# LOC_Os12g43600 Glycine-rich RNA-binding protein GRP1A, putative, expressed in Oryza sativa

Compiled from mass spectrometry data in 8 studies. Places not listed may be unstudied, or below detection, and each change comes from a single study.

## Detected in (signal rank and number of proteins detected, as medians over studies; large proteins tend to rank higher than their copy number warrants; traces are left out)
  shoot	no. 90 of 4300 (1 study)
  shoot (Oryza sativa with Rhizoctonia solani)	no. 94 of 4300 (1 study)
  leaf (Oryza sativa with Schizotetranychus oryzae)	no. 64 of 510 (1 study)
  anther	no. 380 of 1700 (1 study)
  leaf	no. 410 of 1400 (5 studies, 92 to 1800)

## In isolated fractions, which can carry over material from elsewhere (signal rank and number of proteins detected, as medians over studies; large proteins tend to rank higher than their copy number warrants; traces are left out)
  shoot, extracellular vesicles	no. 220 of 3900 (1 study)
  leaf, plasma membrane	no. 210 of 2000 (1 study)
  shoot, extracellular vesicles (Oryza sativa with Rhizoctonia solani)	no. 300 of 3300 (1 study)
  leaf sheath, plasma membrane	no. 400 of 1900 (1 study)
  etiolated seedling, plasma membrane	no. 360 of 1500 (1 study)

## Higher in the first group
  Schizotetranychus oryzae infestation vs control — leaves of greenhouse-grown Oryza sativa cv. Nipponbare plants — 1.6-fold (n=3)